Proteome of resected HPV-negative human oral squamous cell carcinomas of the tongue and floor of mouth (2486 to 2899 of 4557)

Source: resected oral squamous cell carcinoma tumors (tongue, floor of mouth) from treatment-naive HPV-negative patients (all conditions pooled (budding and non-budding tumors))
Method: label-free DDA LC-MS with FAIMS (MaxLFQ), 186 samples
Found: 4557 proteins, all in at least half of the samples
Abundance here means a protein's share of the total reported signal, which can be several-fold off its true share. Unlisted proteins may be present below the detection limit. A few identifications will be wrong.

gene	amount (ppm)	detected_in
ILVBL	33	185/186
GLA	33	178/186
UBA5	33	184/186
DIS3	33	183/186
TBCC	33	134/186
PLXNB2	33	186/186
RIPK1	33	162/186
MBD2	33	184/186
CSPG4	33	160/186
FAM98A	33	185/186
LARP4B	33	186/186
PAWR	33	186/186
SEPHS1	33	180/186
TBC1D2	33	173/186
PRPF31	33	186/186
HDGFL2	33	186/186
GNG12	33	181/186
THOP1	33	185/186
VPS51	33	165/186
NAE1	33	185/186
SDF2L1	33	184/186
XRCC1	33	181/186
SUCLA2	32	185/186
BDH2	32	172/186
F12	32	182/186
LRRFIP2	32	181/186
RRP9	32	166/186
PPP1R9B	32	186/186
MATN2	32	148/186
IDH3B	32	186/186
COPS2	32	186/186
EI24	32	164/186
CPSF1	32	183/186
SMAP	32	185/186
AGFG1	32	185/186
ARL1	32	174/186
NECTIN4	32	144/186
VAMP7	32	175/186
TMPO	32	151/186
SYNE3	32	151/186
GTPBP1	32	184/186
ZPR1	32	171/186
SPAG9	32	186/186
DRAP1	32	176/186
CSNK2A2	32	184/186
DHRS4	32	182/186
GNL3	32	182/186
NUP133	32	186/186
RYR1	32	112/186
IMPA2	32	157/186
MRPS16	32	165/186
TOP2B	32	183/186
HSPA6	32	160/186
RBM42	32	162/186
TAOK3	32	182/186
NPEPL1	32	186/186
LSR	32	175/186
MRPS9	32	184/186
AIF1	32	171/186
IDH3G	32	185/186
MEMO1	32	179/186
GYG1	32	180/186
UAP1L1	32	183/186
ZAP70	32	112/186
MRPL38	32	186/186
EDC4	32	183/186
STK3	32	184/186
NSDHL	32	183/186
GALE	32	182/186
TMX3	32	183/186
NCF4	32	177/186
SCO1	32	168/186
COPS8	32	178/186
AMPD2	32	183/186
TSN	32	184/186
RING1	32	153/186
SLC30A7	31	148/186
PPT1	31	180/186
BOP1	31	178/186
SMCHD1	31	183/186
GBP5	31	137/186
NUB1	31	143/186
DHX16	31	181/186
PTGES	31	113/186
PDIA5	31	180/186
TMX2	31	185/186
IGKV3D-20	31	98/186
SEC24A	31	184/186
LAMA2	31	145/186
SGSH	31	165/186
RTRAF	31	184/186
IGHV1-3	31	147/186
RABL6	31	186/186
MRRF	31	179/186
FCGR3A	31	147/186
SEPTIN6	31	175/186
IGLV1-51	31	149/186
RAP1GDS1	31	180/186
LSM14A	31	186/186
OPTN	31	170/186
PLCB3	31	185/186
CD109	31	177/186
AKAP13	31	175/186
CBX5	31	174/186
GALNT1	31	176/186
B2M	31	184/186
TM9SF4	31	184/186
TMTC3	31	166/186
RUFY1	31	184/186
DPP9	31	183/186
NDUFS6	31	186/186
MSH6	31	143/186
CLEC3B	31	186/186
WIPF1	31	143/186
PDCD11	31	181/186
HSPB2	31	108/186
CC2D1A	31	186/186
TBC1D9B	31	175/186
PEA15	31	183/186
GTF3C1	31	171/186
GRPEL1	31	184/186
APOC3	31	184/186
WDR18	31	184/186
ZFR	31	164/186
CAB39	31	181/186
NDUFB8	31	177/186
IST1	31	184/186
UBA3	31	166/186
PHF5A	31	186/186
PARP14	31	175/186
TM9SF3	30	182/186
FARP1	30	162/186
SLC16A3	30	174/186
WAS	30	150/186
SCRIB	30	179/186
GIGYF2	30	182/186
PRPS1	30	176/186
COPS6	30	186/186
BACC1	30	175/186
PAXX	30	165/186
NRDC	30	180/186
KDSR	30	175/186
CFHR1	30	167/186
HOOK3	30	170/186
ATP2A3	30	181/186
ARMC1	30	177/186
IFIT2	30	136/186
PDK3	30	173/186
STAG2	30	182/186
GLRX	30	165/186
IFT81	30	115/186
SH3GLB2	30	184/186
BICD2	30	178/186
DEF6	30	175/186
YLPM1	30	179/186
GOLPH3	30	173/186
SYTL1	30	141/186
PSAT1	30	167/186
AP1G1	30	184/186
ANK3	30	180/186
SHPK	30	178/186
ERMP1	30	162/186
MLF2	30	178/186
ANPEP	30	176/186
PMPCB	30	176/186
MEAK7	30	182/186
TMED4	30	180/186
CYP2S1	30	165/186
TBC1D15	30	180/186
PPP1R8	30	176/186
PROCR	30	184/186
MAPRE3	30	154/186
MFGE8	30	180/186
TSC22D4	30	161/186
ERC1	30	185/186
SCAMP1	30	180/186
SRL	30	96/186
QDPR	30	184/186
CHMP1B	30	161/186
SKP1	30	183/186
GATAD2B	30	185/186
PRPF38A	30	143/186
TFCP2	30	174/186
RTKN	30	152/186
RBM15	30	183/186
HSPB7	30	95/186
RBM10	30	178/186
NELFB	30	184/186
MRPS31	30	186/186
RAB9A	30	183/186
PPA2	30	176/186
MAP1LC3B2	30	184/186
ALG5	30	152/186
LSM14B	29	184/186
CCDC93	29	161/186
PYCR2	29	169/186
MRPL12	29	170/186
MYCBP2	29	161/186
CISD2	29	167/186
AFM	29	186/186
RANBP3	29	186/186
NOSIP	29	181/186
NEK7	29	176/186
AOC3	29	177/186
LMAN2L	29	165/186
CHMP5	29	175/186
PREB	29	176/186
RNASET2	29	179/186
LBP	29	164/186
PDE4DIP	29	164/186
PKN2	29	169/186
ABHD16A	29	185/186
MARK2	29	185/186
DDX60	29	161/186
TP53BP1	29	163/186
UTP6	29	167/186
THYN1	29	176/186
MRPS18A	29	182/186
C6	29	186/186
TMEM214	29	171/186
BCKDHA	29	181/186
SAFB2	29	165/186
GPX7	29	145/186
L1RE1	29	156/186
EXOSC6	29	165/186
ATXN2L	29	178/186
KLHL41	29	105/186
GPN1	29	184/186
KDM1A	29	182/186
PLEKHO2	29	173/186
RPL7L1	29	173/186
ENG	29	178/186
RETREG3	29	185/186
AP3M1	29	182/186
EXOC2	29	185/186
CDK5RAP3	29	186/186
PACS1	29	186/186
CUL3	29	183/186
EIF3M	29	167/186
SPR	29	175/186
ALDH6A1	29	177/186
DCAF7	29	179/186
MRPL16	29	182/186
PFDN4	29	185/186
IGLV7-46	29	157/186
CRNKL1	29	183/186
AGT	29	176/186
DHRS7B	29	179/186
PTGES2	29	183/186
IGHV2-70D	29	129/186
MECR	29	182/186
NDUFA7	28	177/186
VTI1B	28	184/186
ADA	28	182/186
PALM	28	149/186
EIF1	28	179/186
STXBP1	28	122/186
CES1	28	162/186
CCS	28	183/186
NRBP1	28	175/186
ITPRIP	28	173/186
PLCD1	28	182/186
DNTTIP2	28	179/186
MYD88	28	181/186
TMEM119	28	166/186
LPCAT2	28	185/186
NOP16	28	179/186
FBLN7	28	174/186
HSD17B12	28	185/186
TSG101	28	182/186
ACAD9	28	185/186
ITGB6	28	149/186
LRRC8A	28	131/186
NUP88	28	186/186
UBXN4	28	185/186
ARFIP1	28	183/186
MRPS7	28	173/186
EIF2B2	28	182/186
HMBS	28	143/186
EXOC6B	28	184/186
NPC1	28	167/186
AKR1C3	28	160/186
UCHL1	28	131/186
UBFD1	28	145/186
CAMK2G	28	175/186
NTMT1	28	182/186
CCDC137	28	123/186
PRKCD	28	179/186
TBCE	28	174/186
MGAT1	28	185/186
C11orf68	28	179/186
RRM1	28	173/186
DLG1	28	172/186
ANG	28	162/186
RNF114	28	156/186
PCCB	28	179/186
MICAL1	28	176/186
PAIP1	28	156/186
COX7A2	28	126/186
PTK2	28	179/186
ABHD12	28	176/186
EEFSEC	28	186/186
IGLV3-25	28	183/186
MFAP4	28	151/186
RBBP9	28	183/186
MRPL18	28	185/186
SLC27A3	28	175/186
SERPINB8	28	176/186
NDUFC2	28	145/186
KRT80	28	155/186
TRIM21	28	175/186
STOML2	28	183/186
RBM22	28	180/186
COMP	28	141/186
GMPR2	28	185/186
APOBEC3G	27	161/186
TCIRG1	27	170/186
SERPINA4	27	161/186
NDRG3	27	179/186
VPS45	27	184/186
NUBP1	27	186/186
SF3B4	27	175/186
KYNU	27	127/186
PSMB7	27	172/186
CSNK1D	27	183/186
GGH	27	156/186
MYOM3	27	118/186
DUSP23	27	154/186
H1-1	27	149/186
DCTN3	27	172/186
AACS	27	171/186
RPE	27	173/186
STK10	27	175/186
PRRC2A	27	161/186
RABIF	27	164/186
VPS13C	27	183/186
DHX38	27	183/186
RAB35	27	160/186
IGHV3-30	27	167/186
RFTN1	27	168/186
AUP1	27	177/186
CLPTM1L	27	167/186
CHMP3	27	178/186
SPINT1	27	152/186
RRAS2	27	181/186
UNC119	27	154/186
APOD	27	168/186
STAT6	27	182/186
MRI1	27	176/186
RIC8A	27	179/186
SEL1L	27	162/186
PPAT	27	145/186
EHHADH	27	166/186
MRPL14	27	186/186
POLR1C	27	157/186
HDDC2	27	184/186
LY6D	27	125/186
STX6	27	146/186
ZC3H18	27	178/186
DDX3Y	27	120/186
THEMIS2	27	179/186
RRP8	27	179/186
MYH13	27	103/186
FN3KRP	27	174/186
CD2BP2	27	176/186
CES2	27	153/186
PPP1CC	27	183/186
MRPL39	27	182/186
ADISSP	27	161/186
DTD1	27	185/186
APPL1	27	186/186
MYL6B	27	154/186
WDR33	27	131/186
PPM1F	27	185/186
RAB3GAP1	27	181/186
NUDCD1	27	171/186
NDUFB11	27	186/186
PROS1	26	173/186
MAVS	26	164/186
CD38	26	153/186
GTF2F2	26	179/186
CLC	26	134/186
COX20	26	166/186
NCOA5	26	182/186
TCF25	26	181/186
CAVIN2	26	157/186
HEXIM1	26	165/186
HDHD5	26	176/186
ZFPL1	26	175/186
MAP2K4	26	176/186
ICAM3	26	156/186
AKT1S1	26	174/186
PUS1	26	184/186
OXCT1	26	168/186
ADH1B	26	138/186
ABCD1	26	151/186
ARFGEF1	26	178/186
SEC61A1	26	162/186
BRD4	26	176/186
MRPL1	26	156/186
MAN1A1	26	143/186
CCDC22	26	181/186
VRK1	26	160/186
SBSN	26	126/186
STK38	26	185/186
XPOT	26	183/186
S100B	26	163/186
IRF6	26	158/186
GTF3C5	26	182/186
C11orf54	26	183/186
COPG2	26	178/186
DNAJB2	26	172/186
MRPL37	26	182/186
DDX50	26	181/186